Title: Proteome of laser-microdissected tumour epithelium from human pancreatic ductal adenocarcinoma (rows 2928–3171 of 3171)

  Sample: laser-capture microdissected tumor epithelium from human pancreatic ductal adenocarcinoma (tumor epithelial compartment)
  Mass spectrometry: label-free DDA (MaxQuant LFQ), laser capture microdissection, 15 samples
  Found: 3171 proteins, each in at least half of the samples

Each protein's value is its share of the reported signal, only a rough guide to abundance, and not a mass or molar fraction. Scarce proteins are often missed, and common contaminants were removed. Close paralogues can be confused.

symbol,protein,amount (ppm),seen in
FAM114A2,Protein FAM114A2,9,11/15
LRRC1,Leucine-rich repeat-containing protein 1,9,10/15
SOAT1,Sterol O-acyltransferase 1,9,9/15
AFAP1L2,Actin filament-associated protein 1-like 2,8.9,10/15
LARP7,La-related protein 7,8.9,9/15
SELENOH,Selenoprotein H,8.9,8/15
IMPACT,Protein IMPACT,8.9,12/15
RAB5B,Ras-related protein Rab-5B,8.8,8/15
RHOT1,Mitochondrial Rho GTPase 1,8.8,10/15
ADGRE5/ADGRE2,Adhesion G protein-coupled receptor E5,8.8,11/15
CHMP1A,Charged multivesicular body protein 1a,8.8,12/15
CD14,Monocyte differentiation antigen CD14,8.8,8/15
SKIC3,Superkiller complex protein 3,8.8,8/15
RAB29,Ras-related protein Rab-7L1,8.8,8/15
SRP14,Signal recognition particle 14 kDa protein,8.8,9/15
HS2ST1,Heparan sulfate 2-O-sulfotransferase 1,8.7,10/15
PROS1,Vitamin K-dependent protein S,8.7,8/15
RAP1GAP,Rap1 GTPase-activating protein 1,8.6,9/15
RBM15,RNA-binding protein 15,8.6,10/15
ABCC1,Multidrug resistance-associated protein 1,8.6,9/15
SETD3,Actin-histidine N-methyltransferase,8.6,9/15
PUS7,Pseudouridylate synthase 7 homolog,8.5,8/15
NUP88,Nuclear pore complex protein Nup88,8.5,9/15
NOL3,Nucleolar protein 3,8.5,8/15
KEAP1,Kelch-like ECH-associated protein 1,8.5,8/15
GSDME,Gasdermin-E,8.4,10/15
NUP37,Nucleoporin Nup37,8.4,9/15
NUP43,Nucleoporin Nup43,8.4,8/15
NDUFB11,"NADH dehydrogenase [ubiquinone] 1 beta subcomplex subunit 11, mitochondrial",8.4,9/15
ZC3H4,Zinc finger CCCH domain-containing protein 4,8.4,11/15
B4GALT5,"Beta-1,4-galactosyltransferase 5",8.4,8/15
HBS1L,HBS1-like protein,8.4,11/15
NXN,Nucleoredoxin,8.4,9/15
CCZ1/CCZ1B,Vacuolar fusion protein CCZ1 homolog,8.4,11/15
CHORDC1,Cysteine and histidine-rich domain-containing protein 1,8.3,12/15
RBM26,RNA-binding protein 26,8.3,10/15
CHMP5,Charged multivesicular body protein 5,8.3,9/15
RNF20,E3 ubiquitin-protein ligase BRE1A,8.3,11/15
SCLY,Selenocysteine lyase,8.3,8/15
PNKP,Bifunctional polynucleotide phosphatase/kinase,8.3,8/15
MAP1B,Microtubule-associated protein 1B,8.3,11/15
GSK3B,Glycogen synthase kinase-3 beta,8.2,8/15
BST1,ADP-ribosyl cyclase/cyclic ADP-ribose hydrolase 2,8.2,10/15
YARS2,"Tyrosine--tRNA ligase, mitochondrial",8.2,9/15
BPI,Bactericidal permeability-increasing protein,8.2,8/15
XRCC1,DNA repair protein XRCC1,8.2,8/15
ATP2B1/ATP2B2,Plasma membrane calcium-transporting ATPase 1,8.2,8/15
NDUFV3,"NADH dehydrogenase [ubiquinone] flavoprotein 3, mitochondrial",8.2,10/15
FKBP7,Peptidyl-prolyl cis-trans isomerase FKBP7,8.2,9/15
PACS1,Phosphofurin acidic cluster sorting protein 1,8.2,11/15
BICDL2,BICD family-like cargo adapter 2,8.1,9/15
ASCC3,Activating signal cointegrator 1 complex subunit 3,8.1,13/15
VPS33B,Vacuolar protein sorting-associated protein 33B,8.1,8/15
MPC2,Mitochondrial pyruvate carrier 2,8.1,8/15
ISCA2,"Iron-sulfur cluster assembly 2 homolog, mitochondrial",8,9/15
THOP1,Thimet oligopeptidase,8,9/15
NELFB,Negative elongation factor B,8,8/15
CEMIP2,Cell surface hyaluronidase CEMIP2,7.9,8/15
PLA2G4A,Cytosolic phospholipase A2,7.9,8/15
EPB41L3,Band 4.1-like protein 3,7.9,8/15
SEPTIN6,Septin-6,7.8,8/15
TMEM70,"Transmembrane protein 70, mitochondrial",7.8,9/15
UQCC2,Ubiquinol-cytochrome c reductase complex assembly factor 2,7.8,8/15
NDUFAF2,NADH dehydrogenase [ubiquinone] 1 alpha subcomplex assembly factor 2,7.8,10/15
DDX39A,ATP-dependent RNA helicase DDX39A,7.8,9/15
NLRX1,NLR family member X1,7.8,9/15
SNF8,Vacuolar-sorting protein SNF8,7.8,9/15
CERT1,Ceramide transfer protein,7.8,8/15
STAM,Signal transducing adapter molecule 1,7.7,10/15
RPS6KA4,Ribosomal protein S6 kinase alpha-4,7.7,11/15
TNIK,TRAF2 and NCK-interacting protein kinase,7.7,9/15
MRPL16,Large ribosomal subunit protein uL16m,7.7,11/15
DNAJB6/DNAJB3/DNAJB8,DnaJ homolog subfamily B member 6,7.7,9/15
PAF1,RNA polymerase II-associated factor 1 homolog,7.6,10/15
MOB2,MOB kinase activator 2,7.6,10/15
MOV10,Helicase MOV-10,7.6,11/15
NAA10/NAA11,N-alpha-acetyltransferase 10,7.6,10/15
NUDT16,U8 snoRNA-decapping enzyme,7.6,10/15
NOP9,Nucleolar protein 9,7.6,9/15
DCAF7,DDB1- and CUL4-associated factor 7,7.6,10/15
TBC1D17,TBC1 domain family member 17,7.6,9/15
NRM,Nurim,7.6,8/15
LAMA2,Laminin subunit alpha-2,7.6,11/15
DIP2B,Disco-interacting protein 2 homolog B,7.6,9/15
TBC1D2B,TBC1 domain family member 2B,7.6,8/15
PTCD3,Small ribosomal subunit protein mS39,7.5,8/15
ICA1,Islet cell autoantigen 1,7.5,9/15
ARHGEF7,Rho guanine nucleotide exchange factor 7,7.5,10/15
UBA5,Ubiquitin-like modifier-activating enzyme 5,7.5,9/15
GLTP,Glycolipid transfer protein,7.5,9/15
GPHN,Gephyrin,7.5,8/15
SLC41A3,Solute carrier family 41 member 3,7.5,10/15
TMEM41A,Transmembrane protein 41A,7.4,10/15
TMEM245,Transmembrane protein 245,7.4,9/15
PPP1R8,Nuclear inhibitor of protein phosphatase 1,7.4,8/15
VPS33A,Vacuolar protein sorting-associated protein 33A,7.3,10/15
GUK1,Guanylate kinase,7.3,10/15
RAB34,Ras-related protein Rab-34,7.3,9/15
EIF2B1,Translation initiation factor eIF2B subunit alpha,7.3,8/15
COMMD10,COMM domain-containing protein 10,7.3,8/15
BLOC1S2,Biogenesis of lysosome-related organelles complex 1 subunit 2,7.3,9/15
DENND2D,DENN domain-containing protein 2D,7.2,14/15
CLYBL,"Citramalyl-CoA lyase, mitochondrial",7.2,9/15
HMGB2,High mobility group protein B2,7.2,8/15
MAP2K3,Dual specificity mitogen-activated protein kinase kinase 3,7.2,10/15
POLR2E,"DNA-directed RNA polymerases I, II, and III subunit RPABC1",7.2,9/15
THSD4,Thrombospondin type-1 domain-containing protein 4,7.2,9/15
MYD88,Myeloid differentiation primary response protein MyD88,7.2,8/15
PSMD9,26S proteasome non-ATPase regulatory subunit 9,7.1,9/15
NCF2,Neutrophil cytosol factor 2,7.1,8/15
UBXN7,UBX domain-containing protein 7,7.1,11/15
MRPL22,Large ribosomal subunit protein uL22m,7.1,9/15
HCCS,Holocytochrome c-type synthase,7.1,9/15
ACSF3,"Malonate--CoA ligase ACSF3, mitochondrial",7.1,10/15
TMEM263,Transmembrane protein 263,7,8/15
APP,Amyloid-beta precursor protein,7,8/15
VCPIP1,Deubiquitinating protein VCPIP1,7,10/15
GSDMA,Gasdermin-A,7,8/15
MRPS14,Small ribosomal subunit protein uS14m,7,11/15
RETREG3,Reticulophagy regulator 3,6.9,8/15
ITFG1,T-cell immunomodulatory protein,6.9,8/15
CYP3A5/CYP3A7/CYP3A4,Cytochrome P450 3A5,6.9,8/15
PALM2AKAP2,PALM2-AKAP2 fusion protein,6.9,8/15
DPF2,Zinc finger protein ubi-d4,6.9,10/15
PLD3,5'-3' exonuclease PLD3,6.8,8/15
C2CD5,C2 domain-containing protein 5,6.8,9/15
C11orf54,Ester hydrolase C11orf54,6.8,8/15
SELENOS,Selenoprotein S,6.8,8/15
PPP1R18,Phostensin,6.7,11/15
UBE3C,Ubiquitin-protein ligase E3C,6.7,10/15
SLMAP,Sarcolemmal membrane-associated protein,6.7,14/15
DENR,Density-regulated protein,6.7,10/15
PLEKHA7,Pleckstrin homology domain-containing family A member 7,6.7,8/15
RAB8B,Ras-related protein Rab-8B,6.6,12/15
POGLUT3,Protein O-glucosyltransferase 3,6.6,9/15
FKBP8,Peptidyl-prolyl cis-trans isomerase FKBP8,6.6,9/15
KDM1A,Lysine-specific histone demethylase 1A,6.6,8/15
MTMR12,Myotubularin-related protein 12,6.6,9/15
SYNPO,Synaptopodin,6.5,8/15
DAG1,Dystroglycan 1,6.5,8/15
DOCK7,Dedicator of cytokinesis protein 7,6.5,10/15
CFL2,Cofilin-2,6.5,9/15
PRXL2B,Prostamide/prostaglandin F synthase,6.5,10/15
MRPL44,Large ribosomal subunit protein mL44,6.4,8/15
VPS53,Vacuolar protein sorting-associated protein 53 homolog,6.3,8/15
RNASET2,Ribonuclease T2,6.3,10/15
SH3PXD2B,SH3 and PX domain-containing protein 2B,6.3,8/15
DENND10/DENND10P1,DENN domain-containing protein 10,6.2,8/15
CAMK2G,Calcium/calmodulin-dependent protein kinase type II subunit gamma,6.2,9/15
POP1,Ribonucleases P/MRP protein subunit POP1,6.1,10/15
TMEM201,Transmembrane protein 201,6.1,13/15
RPE/RPEL1,Ribulose-phosphate 3-epimerase,6.1,9/15
ATP11A,Phospholipid-transporting ATPase IH,6.1,9/15
UBQLN2,Ubiquilin-2,6,11/15
CPA1,Carboxypeptidase A1,6,13/15
COBLL1,Cordon-bleu protein-like 1,6,9/15
EXOSC6,Exosome complex component MTR3,6,12/15
TOR1B,Torsin-1B,5.9,8/15
SUPV3L1,"ATP-dependent RNA helicase SUPV3L1, mitochondrial",5.9,8/15
IRGQ,Immunity-related GTPase family Q protein,5.9,9/15
CARD19,Caspase recruitment domain-containing protein 19,5.9,8/15
RFTN1,Raftlin,5.9,8/15
FMR1,Fragile X messenger ribonucleoprotein 1,5.8,8/15
CIAO1,Probable cytosolic iron-sulfur protein assembly protein CIAO1,5.8,8/15
ECE1,Endothelin-converting enzyme 1,5.8,10/15
SYMPK,Symplekin,5.8,9/15
NOLC1,Nucleolar and coiled-body phosphoprotein 1,5.7,10/15
HLA-DQB1,"HLA class II histocompatibility antigen, DQ beta 1 chain",5.7,8/15
TGOLN2,Trans-Golgi network integral membrane protein 2,5.7,8/15
WBP2,WW domain-binding protein 2,5.6,10/15
SIGIRR,Single Ig IL-1-related receptor,5.6,8/15
ARIH1,E3 ubiquitin-protein ligase ARIH1,5.6,8/15
CDK5,Cyclin-dependent kinase 5,5.5,10/15
XAB2,Pre-mRNA-splicing factor SYF1,5.5,8/15
BSDC1,BSD domain-containing protein 1,5.5,9/15
MPG,DNA-3-methyladenine glycosylase,5.5,11/15
BCAP29,B-cell receptor-associated protein 29,5.5,11/15
PLGRKT,Plasminogen receptor (KT),5.4,8/15
UBE2J1,Ubiquitin-conjugating enzyme E2 J1,5.4,10/15
L2HGDH,"L-2-hydroxyglutarate dehydrogenase, mitochondrial",5.4,9/15
WNK2,Serine/threonine-protein kinase WNK2,5.4,8/15
RASA1,Ras GTPase-activating protein 1,5.4,8/15
HAT1,Histone acetyltransferase type B catalytic subunit,5.3,8/15
CHTOP,Chromatin target of PRMT1 protein,5.3,9/15
CLIP2,CAP-Gly domain-containing linker protein 2,5.2,10/15
SLPI,Antileukoproteinase,5.2,9/15
ENG,Endoglin,5.2,8/15
WASHC4,WASH complex subunit 4,5.2,9/15
SULF1,Extracellular sulfatase Sulf-1,5.2,8/15
MRPS33,Small ribosomal subunit protein mS33,5.2,8/15
MON2,Protein MON2 homolog,5.2,12/15
FXR2,RNA-binding protein FXR2,5.1,9/15
BMS1,Ribosome biogenesis protein BMS1 homolog,5.1,8/15
EXOSC10,Exosome complex component 10,5,8/15
RB1,Retinoblastoma-associated protein,5,8/15
NFIC,Nuclear factor 1 C-type,4.9,8/15
CPQ,Carboxypeptidase Q,4.9,9/15
BCAM,Basal cell adhesion molecule,4.9,8/15
MRPL28,Large ribosomal subunit protein bL28m,4.9,9/15
PRPSAP2,Phosphoribosyl pyrophosphate synthase-associated protein 2,4.8,9/15
PPIG,Peptidyl-prolyl cis-trans isomerase G,4.8,9/15
MUC4,Mucin-4,4.8,9/15
SNAP29,Synaptosomal-associated protein 29,4.7,8/15
OLFML1,Olfactomedin-like protein 1,4.7,8/15
DNAJC1,DnaJ homolog subfamily C member 1,4.7,9/15
GIMAP4,GTPase IMAP family member 4,4.6,8/15
EXD2,Exonuclease 3'-5' domain-containing protein 2,4.5,8/15
SLC27A3,Long-chain fatty acid transport protein 3,4.5,8/15
ABRAXAS2,BRISC complex subunit Abraxas 2,4.5,8/15
CPB2,Carboxypeptidase B2,4.5,8/15
VIRMA,Protein virilizer homolog,4.5,9/15
INTS3,Integrator complex subunit 3,4.4,8/15
CDC42BPA,Serine/threonine-protein kinase MRCK alpha,4.4,8/15
OXSM,"3-oxoacyl-[acyl-carrier-protein] synthase, mitochondrial",4.4,8/15
TBC1D22A,TBC1 domain family member 22A,4.3,8/15
NAT1,Arylamine N-acetyltransferase 1,4.3,8/15
SPAG1,Sperm-associated antigen 1,4.3,10/15
CNOT9,CCR4-NOT transcription complex subunit 9,4.3,8/15
TIGAR,"Fructose-2,6-bisphosphatase TIGAR",4.2,8/15
MRPS35,Small ribosomal subunit protein mS35,4.1,8/15
WDR3,WD repeat-containing protein 3,4.1,8/15
SLC12A9,Solute carrier family 12 member 9,4.1,8/15
METTL3,N(6)-adenosine-methyltransferase catalytic subunit METTL3,4.1,8/15
TUBB4A,Tubulin beta-4A chain,4.1,9/15
SPRYD7,SPRY domain-containing protein 7,4,9/15
ABAT,"4-aminobutyrate aminotransferase, mitochondrial",4,10/15
F8A1,40-kDa huntingtin-associated protein,4,10/15
CCDC51,Mitochondrial potassium channel,3.9,9/15
BRCC3,Lys-63-specific deubiquitinase BRCC36,3.8,9/15
UNC93B1,Protein unc-93 homolog B1,3.8,8/15
HDHD2,Haloacid dehalogenase-like hydrolase domain-containing protein 2,3.7,9/15
UTP14A,U3 small nucleolar RNA-associated protein 14 homolog A,3.7,8/15
LOXL2,Lysyl oxidase homolog 2,3.6,8/15
PHF14,PHD finger protein 14,3.5,8/15
PSAT1,Phosphoserine aminotransferase,3.4,9/15
CCNY,Cyclin-Y,3.2,8/15
FCGBP,IgGFc-binding protein,3,9/15
RNASEL,2-5A-dependent ribonuclease,2.9,8/15
DCTN5,Dynactin subunit 5,2.8,9/15
HSPB6,Heat shock protein beta-6,2.5,8/15
LEMD3,Inner nuclear membrane protein Man1,2.5,8/15
ATL2,Atlastin-2,2,8/15
AMY2A,Pancreatic alpha-amylase,1.5,12/15
CPS1,"Carbamoyl-phosphate synthase [ammonia], mitochondrial",0.33,12/15